Human CCT3 with a TwinStrep versus a FLAG tag, StrepTactin pull-downs from rabbit reticulocyte lysate

Orphan subunits of the chaperonin CCT are recognised and ubiquitinated when made without partners. Human CCT3 was translated in rabbit reticulocyte lysate either with a TwinStrep tag or with a 3xFLAG tag that does not bind StrepTactin, and both reactions were put through the same StrepTactin purification. The comparison separates proteins that bind CCT3 from those that stick to the resin or come along with any translated subunit; rabbit proteins are named by human orthologs.

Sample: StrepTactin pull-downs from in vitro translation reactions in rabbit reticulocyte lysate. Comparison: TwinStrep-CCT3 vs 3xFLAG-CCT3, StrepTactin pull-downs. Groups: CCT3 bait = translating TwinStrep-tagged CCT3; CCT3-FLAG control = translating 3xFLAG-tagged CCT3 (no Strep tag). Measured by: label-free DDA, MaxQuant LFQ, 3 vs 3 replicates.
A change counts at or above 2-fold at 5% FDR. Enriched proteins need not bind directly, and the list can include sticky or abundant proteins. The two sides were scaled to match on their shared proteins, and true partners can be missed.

Of 160 proteins compared, 26 were enriched.

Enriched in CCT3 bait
Gene,Factor,Replicates agreeing
CCT3,210-fold,3/3
CAD,15-fold,3/3
CCT2,15-fold,3/3
TCP1,11-fold,3/3
CCT4,6-fold,3/3
RPL10A,2.4-fold,3/3
RPLP2,2.3-fold,3/3
RPS8,2.2-fold,3/3
RPL18A,2.1-fold,3/3
KCMF1,2-fold,3/3

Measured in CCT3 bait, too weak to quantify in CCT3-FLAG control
Symbol,Replicates detected
ZNRD2,3/3
MSTO1,3/3
ZZEF1,3/3
HECTD3,3/3
DCAF11,3/3
HERC2,3/3
DCAF8,3/3
CCT5,3/3
TIMM13,3/3
HERC1,3/3
RPL6,3/3
TIMM8A,3/3
FRMD4A,3/3
CCT8,3/3
RPL21,3/3
TIMM8B,3/3

The ligases HERC1, HERC2 and HECTD3, together with ZZEF1, DCAF8, DCAF11 and the adaptor ZNRD2, were detected only with the Strep-tagged bait. The small mitochondrial import chaperones TIMM8A and TIMM13 also co-purify.